## Uba1 Ubiquitin activating enzyme E1 in Cricetulus griseus [G3IBG3]

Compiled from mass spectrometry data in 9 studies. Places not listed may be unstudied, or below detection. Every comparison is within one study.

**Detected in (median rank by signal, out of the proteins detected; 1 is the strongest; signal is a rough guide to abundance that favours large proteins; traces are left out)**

- CHO-K1 cells — rank 40 of 3000 (5 studies, 22 to 130)
- V79 cells — rank 52 of 2200 (1 study)
- CHO cells — rank 54 of 1100 (1 study)
- CHO-K1GS cells — rank 310 of 4700 (1 study)

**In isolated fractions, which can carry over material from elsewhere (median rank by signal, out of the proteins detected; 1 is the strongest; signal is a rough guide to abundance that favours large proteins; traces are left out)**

- CHO cells, subcellular fractions pooled — rank 140 of 4600 (1 study)
- CHO-K1 cells, extracellular vesicles — rank 81 of 280 (1 study)
- CHO cells, culture medium — rank 250 of 1400 (1 study)